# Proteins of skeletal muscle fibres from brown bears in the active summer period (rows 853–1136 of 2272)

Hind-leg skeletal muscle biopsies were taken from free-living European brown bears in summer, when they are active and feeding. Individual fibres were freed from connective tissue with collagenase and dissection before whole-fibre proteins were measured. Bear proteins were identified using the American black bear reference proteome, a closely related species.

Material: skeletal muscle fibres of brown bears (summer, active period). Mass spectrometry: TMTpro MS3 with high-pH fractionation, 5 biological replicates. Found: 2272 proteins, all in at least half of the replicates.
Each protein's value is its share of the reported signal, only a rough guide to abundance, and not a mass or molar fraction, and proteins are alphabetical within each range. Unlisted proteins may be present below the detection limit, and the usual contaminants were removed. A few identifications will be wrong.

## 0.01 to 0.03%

| Gene | Protein name |
| --- | --- |
| A0A452Q7C8 | Matrin-3 |
| A0A452Q8D5 | UDP-glucose glycoprotein glucosyltransferase 1 |
| A0A452QAU4 | Cation_ATPase_N domain-containing protein |
| A0A452QFA9 | Beta,beta-carotene 9',10'-oxygenase |
| A0A452QG83 | S_100 domain-containing protein |
| A0A452QJI6 | Ubiquitin conjugating enzyme E2 V1 |
| A0A452QVW4 | IF rod domain-containing protein |
| A0A452QWP8 | Membrane-associated progesterone receptor component 2 |
| A0A452QY68 | Ankyrin-1 |
| A0A452R7U9 | Rhodanese-like domain-containing protein |
| A0A452RA67 | Propionate--CoA ligase |
| A0A452RAD3 | Inter-alpha-trypsin inhibitor heavy chain 1 |
| A0A452RJG0 | CaMKII_AD domain-containing protein |
| A0A452RK16 | Ig lambda chain V-I region BL2 |
| A0A452RPT1 | Frataxin, mitochondrial |
| A0A452RR16 | Junctophilin-2 |
| A0A452S1S2 | NAD(+) kinase |
| A0A452S7W3 | Purine-nucleoside phosphorylase |
| A0A452S8B2 | ATP synthase subunit epsilon, mitochondrial |
| A0A452S916 | A-kinase anchor protein 9 |
| A0A452SBT9 | UDP-glucose:glycoprotein glucosyltransferase 1 |
| A0A452SDC2 | Podocalyxin |
| A0A452SGU8 | Cold shock domain-containing protein E1 |
| A0A452SIS6 | CaMKII_AD domain-containing protein |
| A0A452SL15 | TGS domain-containing protein |
| A1BG | Alpha-1-B glycoprotein |
| ABCE1 | ATP binding cassette subfamily E member 1 |
| ABHD16A | Phosphatidylserine lipase ABHD16A |
| ACAA1 | Acetyl-CoA acyltransferase 1 |
| ACAD9 | Acyl-CoA dehydrogenase family member 9 |
| ACTC1 | Isoform of A0A452QI66, Actin alpha cardiac muscle 1 |
| ACTR1A | Actin related protein 1A |
| ACTR3 | Actin-related protein 3 |
| AHSG | Alpha-2-HS-glycoprotein |
| AKAP1 | A-kinase anchoring protein 1 |
| AKR1A1 | Isoform of A0A452QW90, Aldo-keto reductase family 1 member A1 |
| ALDH3A2 | Aldehyde dehydrogenase |
| ALDH7A1 | Aldehyde dehydrogenase 7 family member A1 |
| ALPK3 | Alpha kinase 3 |
| ANXA4 | Annexin |
| AP2B1 | AP complex subunit beta |
| APOC3 | Apolipoprotein C-III |
| APOH | Beta-2-glycoprotein 1 |
| ARPC5L | Actin-related protein 2/3 complex subunit 5 |
| ART1 | NAD(P)(+)--arginine ADP-ribosyltransferase |
| ASAH1 | N-acylsphingosine amidohydrolase 1 |
| ASRGL1 | Isoaspartyl peptidase/L-asparaginase |
| B2M | Beta-2-microglobulin |
| BCAP29 | B-cell receptor-associated protein |
| BOLA2B | BolA-like protein 2 |
| BPHL | Biphenyl hydrolase like |
| CAB39 | Calcium binding protein 39 |
| CAPN3 | Isoform of A0A452QMJ7, Calpain-3 |
| CAPNS1 | Calpain small subunit 1 |
| CDNF | Cerebral dopamine neurotrophic factor |
| CHCHD10 | Isoform of A0A452R595, Coiled-coil-helix-coiled-coil-helix domain containing 10 |
| CHID1 | Chitinase domain containing 1 |
| CHMP4B | Charged multivesicular body protein 4B |
| CHP1 | Calcineurin like EF-hand protein 1 |
| CKAP4 | Cytoskeleton associated protein 4 |
| CKAP5 | Cytoskeleton associated protein 5 |
| CKB | Creatine kinase |
| CLPX | Caseinolytic mitochondrial matrix peptidase chaperone subunit X |
| CLU | Clusterin |
| CNBP | CCHC-type zinc finger nucleic acid binding protein |
| CNP | Isoform of A0A452SI29, 2',3'-cyclic-nucleotide 3'-phosphodiesterase |
| COL4A1 | Collagen type IV alpha 1 chain |
| COL6A6 | Collagen type VI alpha 6 chain |
| COMMD3 | COMM domain-containing protein 3 |
| COMT | Catechol O-methyltransferase |
| COPS3 | COP9 signalosome complex subunit 3 |
| COPS6 | COP9 signalosome complex subunit 6 |
| CORO6 | Coronin |
| CPNE3 | Copine 3 |
| CTSB | Cathepsin B |
| CTSC | Dipeptidyl peptidase 1 |
| CXADR | CXADR Ig-like cell adhesion molecule |
| DBI | ACB domain-containing protein |
| DDRGK1 | DDRGK domain-containing protein 1 |
| DDX3X | RNA helicase |
| DIAPH1 | Diaphanous related formin 1 |
| DNAJA1 | DnaJ heat shock protein family (Hsp40) member A1 |
| DNAJB5 | DnaJ heat shock protein family (Hsp40) member B5 |
| DNAJC11 | DnaJ heat shock protein family (Hsp40) member C11 |
| DNAJC5 | DnaJ heat shock protein family (Hsp40) member C5 |
| DPP3 | Dipeptidyl peptidase 3 |
| DYNC1LI2 | Dynein light intermediate chain |
| ECPAS | Ecm29 proteasome adaptor and scaffold |
| ECSIT | Evolutionarily conserved signaling intermediate in Toll pathway, mitochondrial |
| EHD1 | EH domain containing 1 |
| EIF1AX | Eukaryotic translation initiation factor 4C |
| EIF2S1 | Eukaryotic translation initiation factor 2 subunit 1 |
| EIF2S2 | Eukaryotic translation initiation factor 2 subunit beta |
| EIF3B | Eukaryotic translation initiation factor 3 subunit B |
| EIF3L | Eukaryotic translation initiation factor 3 subunit L |
| EIF4G1 | Eukaryotic translation initiation factor 4 gamma 1 |
| ENDOG | Endonuclease |
| ERP44 | Endoplasmic reticulum protein 44 |
| ESD | S-formylglutathione hydrolase |
| ESYT1 | Extended synaptotagmin 1 |
| FABP5 | Fatty acid binding protein 5 |
| FAHD2A | Fumarylacetoacetate hydrolase domain containing 2A |
| FARSA | Phenylalanine--tRNA ligase alpha subunit |
| FARSB | Phenylalanine--tRNA ligase |
| FDX1 | Ferredoxin 1 |
| FILIP1 | Filamin A interacting protein 1 |
| FLII | FLII actin remodeling protein |
| FLOT1 | Flotillin |
| FUS | FUS RNA binding protein |
| GADD45GIP1 | Growth arrest and DNA damage-inducible proteins-interacting protein 1 |
| GANAB | Isoform of A0A452SRW8, Glucosidase II alpha subunit |
| GMPS | GMP synthase (glutamine-hydrolyzing) |
| GNAI2 | G protein subunit alpha i2 |
| GNS | N-acetylglucosamine-6-sulfatase |
| GPX1 | Glutathione peroxidase |
| GSPT1 | G1 to S phase transition 1 |
| H1-3 | H1.3 linker histone, cluster member |
| H2AC20 | Histone H2A |
| HACL1 | 2-hydroxyacyl-CoA lyase 1 |
| HARS1 | Histidyl-tRNA synthetase 1 |
| HDHD5 | Haloacid dehalogenase like hydrolase domain containing 5 |
| HK2 | Hexokinase |
| HMGN4 | High mobility group nucleosomal binding domain 4 |
| HNRNPL | Heterogeneous nuclear ribonucleoprotein L |
| HNRNPR | Heterogeneous nuclear ribonucleoprotein R |
| HOMER3 | WH1 domain-containing protein |
| HOOK3 | Hook microtubule tethering protein 3 |
| HRG | Histidine rich glycoprotein |
| HSCB | HscB mitochondrial iron-sulfur cluster cochaperone |
| HSPA12B | Heat shock protein family A (Hsp70) member 12B |
| HSPB7 | Heat shock protein family B (small) member 7 |
| IDE | Insulin degrading enzyme |
| IGF2R | Insulin like growth factor 2 receptor |
| ILK | Integrin-linked protein kinase |
| ILVBL | 2-hydroxyacyl-CoA lyase 2 |
| IMPDH2 | Inosine-5'-monophosphate dehydrogenase |
| ISCA2 | Iron-sulfur cluster assembly 2 |
| JSRP1 | Junctional sarcoplasmic reticulum protein 1 |
| KLC1 | Kinesin light chain |
| KRT4 | IF rod domain-containing protein |
| KYAT1 | Isoform of A0A452RND9, Aminotran_1_2 domain-containing protein |
| LAMTOR5 | Ragulator complex protein LAMTOR5 |
| LGALS3 | Galectin |
| LIMCH1 | LIM and calponin homology domains 1 |
| LMAN1 | Lectin, mannose binding 1 |
| LMAN2 | Lectin, mannose binding 2 |
| LMO7 | Isoform of A0A452RWA5, LIM domain 7 |
| LOC123782994 | Cytochrome c oxidase assembly factor 6 homolog |
| LOC123785448 | 40S ribosomal protein S18 |
| LOC123799508 | Iso_dh domain-containing protein |
| LRRC20 | Leucine rich repeat containing 20 |
| LRRC47 | Leucine rich repeat containing 47 |
| LSMEM1 | Leucine rich single-pass membrane protein 1 |
| LTA4H | Leukotriene A(4) hydrolase |
| LUC7L2 | LUC7 like 2, pre-mRNA splicing factor |
| M6PR | Mannose-6-phosphate receptor, cation dependent |
| MAIP1 | Matrix AAA peptidase interacting protein 1 |
| MCAM | Melanoma cell adhesion molecule |
| MECP2 | Methyl-CpG binding protein 2 |
| METAP1 | Methionine aminopeptidase |
| METAP2 | Isoform of A0A452QTU5, Methionine aminopeptidase 2 |
| MFN2 | Mitofusin 2 |
| MGST3 | Microsomal glutathione S-transferase 3 |
| MIA3 | MIA SH3 domain ER export factor 3 |
| MLEC | Malectin |
| MRPL32 | Mitochondrial ribosomal protein L32 |
| MRPL37 | Mitochondrial ribosomal protein L37 |
| MRPL38 | Mitochondrial ribosomal protein L38 |
| MRPL54 | Mitochondrial ribosomal protein L54 |
| MRPL58 | Mitochondrial ribosomal protein L58 |
| MRPS16 | Mitochondrial ribosomal protein S16 |
| MRPS22 | Mitochondrial ribosomal protein S22 |
| MTARC2 | Mitochondrial amidoxime reducing component 2 |
| MYH16 | Myosin-16 |
| NACA | NAC-A/B domain-containing protein |
| NAE1 | NEDD8-activating enzyme E1 regulatory subunit |
| NAMPT | Nicotinamide phosphoribosyltransferase |
| NCEH1 | Neutral cholesterol ester hydrolase 1 |
| NLN | Neurolysin |
| NME1 | Nucleoside diphosphate kinase |
| NMRAL1 | Isoform of A0A452QK02, NmrA like redox sensor 1 |
| OGN | Mimecan |
| OXSR1 | Isoform of A0A452QMR7, Non-specific serine/threonine protein kinase |
| PA2G4 | Peptidase_M24 domain-containing protein |
| PACSIN2 | Protein kinase C and casein kinase substrate in neurons 2 |
| PAK2 | Non-specific serine/threonine protein kinase |
| PAM16 | Presequence translocase associated motor 16 |
| PDLIM7 | Isoform of A0A452SCZ6, PDZ and LIM domain 7 |
| PECAM1 | Platelet and endothelial cell adhesion molecule 1 |
| PELO | Protein pelota homolog |
| PFDN5 | Prefoldin subunit 5 |
| PGP | Phosphoglycolate phosphatase |
| PHOSPHO1 | Phosphoethanolamine/phosphocholine phosphatase 1 |
| PITRM1 | Presequence protease, mitochondrial |
| PNPT1 | Polyribonucleotide nucleotidyltransferase |
| PON3 | Paraoxonase |
| POR | NADPH--cytochrome P450 reductase |
| PPIB | Peptidyl-prolyl cis-trans isomerase |
| PPP2CA | Serine/threonine-protein phosphatase |
| PPP2R2A | Serine/threonine-protein phosphatase 2A 55 kDa regulatory subunit B |
| PPP2R5A | Serine/threonine-protein phosphatase 2A 56 kDa regulatory subunit |
| PPP3R1 | Calcineurin subunit B type 1 |
| PPTC7 | Protein phosphatase |
| PRDX4 | Isoform of A0A452QBE0, Peroxiredoxin 4 |
| PREB | Prolactin regulatory element-binding protein |
| PRKAB2 | Protein kinase AMP-activated non-catalytic subunit beta 2 |
| PRKAG1 | 5'-AMP-activated protein kinase subunit gamma-1 |
| PRMT5 | Protein arginine N-methyltransferase 5 |
| PRPS1 | Ribose-phosphate diphosphokinase |
| PSMA2 | Proteasome subunit alpha type |
| PSMA4 | Proteasome subunit alpha type |
| PSMB5 | Proteasome subunit beta |
| PSMB6 | Proteasome subunit beta |
| PSME2 | Proteasome activator subunit 2 |
| PTGES3 | Prostaglandin E synthase 3 |
| PTGR3 | Zinc binding alcohol dehydrogenase domain containing 2 |
| PYROXD2 | Pyridine nucleotide-disulphide oxidoreductase domain 2 |
| RAB1A | RAB1A, member RAS oncogene family |
| RAC1 | Rac family small GTPase 1 |
| RAD23B | UV excision repair protein RAD23 |
| RALA | Small monomeric GTPase |
| RALB | Small monomeric GTPase |
| RBBP7 | RB binding protein 7, chromatin remodeling factor |
| RBM20 | RNA binding motif protein 20 |
| RBM8A | RNA-binding protein 8A |
| RBMX | RBMX like 1 |
| RCC1 | Regulator of chromosome condensation 1 |
| RPL13 | 60S ribosomal protein L13 |
| RPL15 | Ribosomal protein L15 |
| RPL19 | Ribosomal protein L19 |
| RPL27 | 60S ribosomal protein L27 |
| RPL32 | Ribosomal protein L32 |
| RPL34 | 60S ribosomal protein L34 |
| RPL35 | 60S ribosomal protein L35 |
| RPL7 | Ribosomal protein L7 |
| RPL8 | 60S ribosomal protein L8 |
| RPS20 | 40S ribosomal protein S20 |
| RPS6KA1 | Ribosomal protein S6 kinase |
| RYR3 | Ryanodine receptor 3 |
| SCO1 | Synthesis of cytochrome C oxidase 1 |
| SDHAF4 | Succinate dehydrogenase assembly factor 4, mitochondrial |
| SEPTIN2 | Septin |
| SESN1 | Sestrin 1 |
| SETD7 | Histone-lysine N-methyltransferase SETD7 |
| SGCB | Beta-sarcoglycan |
| SH3BGRL | SH3 domain-binding glutamic acid-rich-like protein |
| SLC25A46 | Solute carrier family 25 member 46 |
| SORBS1 | Sorbin and SH3 domain containing 1 |
| SQOR | Pyr_redox_2 domain-containing protein |
| SQSTM1 | Sequestosome 1 |
| SRI | Sorcin |
| STAU1 | Staufen double-stranded RNA binding protein 1 |
| SUN1 | Sad1 and UNC84 domain containing 1 |
| SUN2 | Sad1 and UNC84 domain containing 2 |
| SYNC | Syncoilin, intermediate filament protein |
| SYNJ2BP | Synaptojanin 2 binding protein |
| TBRG4 | Isoform of A0A452RCF4, Transforming growth factor beta regulator 4 |
| TIMM10 | Translocase of inner mitochondrial membrane 10 |
| TIMM50 | Mitochondrial import inner membrane translocase subunit TIM50 |
| TINAGL1 | Tubulointerstitial nephritis antigen like 1 |
| TJP1 | Tight junction protein 1 |
| TKT | Transketolase |
| TM6SF1 | Transmembrane 6 superfamily member 1 |
| TMEM126A | Transmembrane protein 126A |
| TMX3 | Thioredoxin related transmembrane protein 3 |
| TNS1 | Tensin 1 |
| TOR1AIP2 | Torsin 1A interacting protein 2 |
| TPM4 | Tropomyosin 4 |
| TUBA4A | Tubulin alpha 4a |
| TXN | Thioredoxin domain-containing protein |
| TXNL1 | Thioredoxin like 1 |
| UACA | Uveal autoantigen with coiled-coil domains and ankyrin repeats |
| UBE2N | UBC core domain-containing protein |
| UQCC1 | Ubiquinol-cytochrome c reductase complex assembly factor 1 |
| UQCC2 | Ubiquinol-cytochrome-c reductase complex assembly factor 2 |
| USE1 | Vesicle transport protein USE1 |
| VAPB | VAMP associated protein B and C |
| VBP1 | Prefoldin subunit 3 |
| VPS29 | Vacuolar protein sorting-associated protein 29 |
| WARS1 | Tryptophan--tRNA ligase, cytoplasmic |
| XPO1 | Exportin 1 |
| YBX3 | Y-box binding protein 3 |
| YWHAB | Tyrosine 3-monooxygenase/tryptophan 5-monooxygenase activation protein beta |
| YWHAZ | Tyrosine 3-monooxygenase/tryptophan 5-monooxygenase activation protein zeta |